# UvrA-like protein (SCO6517) in Streptomyces coelicolor

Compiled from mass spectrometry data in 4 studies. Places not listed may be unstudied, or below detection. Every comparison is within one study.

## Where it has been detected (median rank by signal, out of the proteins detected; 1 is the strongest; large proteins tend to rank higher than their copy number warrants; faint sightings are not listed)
• cultured cells  no. 750 of 1900 (4 studies, 360 to 1100)

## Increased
• strain 2H1I vs wild type, in Streptomyces coelicolor colonies grown on SFM agar: 1.7x (n=3)
• strain 9H1A vs wild type, in Streptomyces coelicolor colonies grown on SFM agar: 2x (n=3)